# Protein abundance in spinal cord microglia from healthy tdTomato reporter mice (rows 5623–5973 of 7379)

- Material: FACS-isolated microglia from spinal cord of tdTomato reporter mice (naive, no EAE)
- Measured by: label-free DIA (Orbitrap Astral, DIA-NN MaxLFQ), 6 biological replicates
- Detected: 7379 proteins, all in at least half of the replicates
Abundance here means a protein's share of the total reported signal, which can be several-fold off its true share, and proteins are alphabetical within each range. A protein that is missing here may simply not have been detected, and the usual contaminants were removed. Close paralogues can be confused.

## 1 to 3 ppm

- Abt1
- Acacb
- Acsl3
- Actr6
- Acvr1
- Adrb2
- Afdn
- Ahsa2
- Akt3
- Alkbh3
- Ank1
- Ankib1
- Arhgap21
- Arhgap26
- Arhgap35
- Arl10
- Arl15
- Arln
- Armcx3
- Arnt
- Ascc2
- Asxl2
- Atf7
- Atg101
- Atg2b
- Atp2b4
- Atp9a
- B3galnt1
- B3gat3
- Bcat1
- Bet1l
- Bfar
- Bhlhe41
- Birc2
- C1qtnf5
- Ca1
- Caap1
- Cacna2d1
- Cadm3
- Casd1
- Casp2
- Ccdc88a
- Ccdc97
- Ccnc
- Ccnl2
- Cebpzos
- Cep43
- Cep57
- Chchd2
- Chka
- Chrac1
- Chst7
- Cic
- Clcn3
- Cldn11
- Clec2d
- Clec4a
- Cnot2
- Col4a3
- Coq3
- Coq4
- Csf2rb
- Ctdsp1
- Cuta
- Dalrd3
- Dcaf6
- Ddah2
- Ddhd1
- Dhodh
- Dnaaf5
- Dnaja4
- Dnajb12
- Dnajb4
- Dnajc24
- Dock9
- Dok2
- Eaf1
- Eeig2
- Eif1ad
- Eif2ak3
- Eif4ebp2
- Enpep
- Enpp1
- Epb41l1
- Epc2
- Epg5
- Eppk1
- Erf
- Eri3
- Ets1
- Eva1a
- Faap100
- Fabp4
- Fam107b
- Fam210b
- Farp1
- Fcgrt
- Fem1c
- Fermt2
- Fgd4
- Fiz1
- Galns
- Gas2l1
- Gatb
- Gfm2
- Ggact
- Gid4
- Gigyf2
- Gpatch1
- Gpr180
- Gpt2
- Gramd4
- Gria3
- Grk6
- Gtdc1
- Gtf2h3
- Hacd4
- Hapln4
- Haus3
- Hdac8
- Herpud1
- Hikeshi
- Hirip3
- Hlcs
- Homer3
- Hpx
- Hscb
- Hyal1
- Il1rap
- Impact
- Ina
- Ing1
- Irak1
- Irak2
- Itga4
- Kctd5
- Kdm4b
- Kdm4c
- Kif1c
- Kif4
- Kifap3
- Klf13
- Kmt5c
- Krit1
- Kxd1
- Kyat1
- L3mbtl3
- Lama4
- Larp4
- Lat2
- Lsm10
- Lss
- Ltv1
- Manea
- Map3k8
- Mars2
- Mbd3
- Mcrip1
- Med13
- Med15
- Med27
- Mef2c
- Mettl17
- Mettl2
- Mfsd3
- Mib2
- Mif4gd
- Milr1
- Minpp1
- Mlh1
- Mpnd
- Mrpl11
- Mrpl15
- Mrpl33
- Mrpl46
- Mrpl47
- Mrpl51
- Mrps14
- Mrps24
- Mrps33
- Msi2
- Msr1
- Mtg1
- Mthfd2
- Mto1
- Mycbp
- Myo1d
- Myo6
- Naa16
- Ncapd3
- Ndufaf3
- Ndufaf4
- Ndufv3
- Nectin4
- Neil1
- Nemp2
- Neurl4
- Nlrp1a
- Nom1
- Nsd1
- Nt5e
- Nubpl
- Omg
- Orc2
- P10404 MLV-related proviral Env polyprotein
- P3h2
- Pafah2
- Pbk
- Pcmtd1
- Pde6d
- Peak1
- Pex19
- Pias4
- Pid1
- Piezo1
- Pigm
- Pip4p2
- Pip5k1a
- Pithd1
- Pklr
- Pmvk
- Polr2i
- Polr2j
- Polr3gl
- Pomgnt1
- Pomgnt2
- Pop5
- Ppm1d
- Ppm1l
- Ppp1r14b
- Ppp6r2
- Pptc7
- Prelid1
- Prkci
- Prmt6
- Prpf18
- Prr12
- Prrc2a
- Psen2
- Pter
- Pvalb
- Pxmp4
- Pyroxd2
- Q91WE4 UPF0729 protein C18orf32 homolog
- Qtrt2
- Rbm27
- Rc3h1
- Rc3h2
- Rcbtb1
- Reep4
- Relch
- Resf1
- Riok1
- Riok2
- Rnft1
- Rpp25l
- Sall3
- Samtor
- Scrib
- Scyl3
- Selenoi
- Septin5
- Sergef
- Serpinh1
- Setx
- Sfmbt1
- Sh2d3c
- Shoc2
- Shtn1
- Siglec12
- Sik2
- Slc11a2
- Slc17a5
- Slc23a2
- Slc25a15
- Slc25a31
- Slc25a32
- Slc2a3
- Slc32a1
- Slc8b1
- Smg5
- Smg8
- Smyd3
- Snapin
- Snrnp35
- Snx7
- Sp1
- Sra1
- Stim2
- Stk11
- Strada
- Stx3
- Supt20h
- Susd2
- Synrg
- Szrd1
- Tatdn1
- Tceanc2
- Tcf20
- Tdg
- Terf2ip
- Tfb1m
- Tfdp1
- Tgfbr2
- Thap12
- Tmcc1
- Tmed8
- Tmem126b
- Tmem219
- Tmem254
- Tmem256
- Tmem50a
- Tmub2
- Tnfaip2
- Tomm40l
- Traf7
- Trem2
- Trpm7
- Tsen34
- Tsr2
- Ttc1
- Ttc33
- Ttf1
- Tubgcp4
- Txndc11
- Ube2j2
- Ubl4a
- Usp33
- Uvssa
- Vav3
- Vcam1
- Vcpkmt
- Vsnl1
- Wasl
- Wdr45
- Wdr59
- Xaf1
- Yipf1
- Yod1
- Zbtb11
- Zbtb4
- Zdhhc6
- Zfyve27
- Znf24
- Znf276
- Znf318
- Znf48
- Znf512b
- Znf672
- Znf687
- Znf710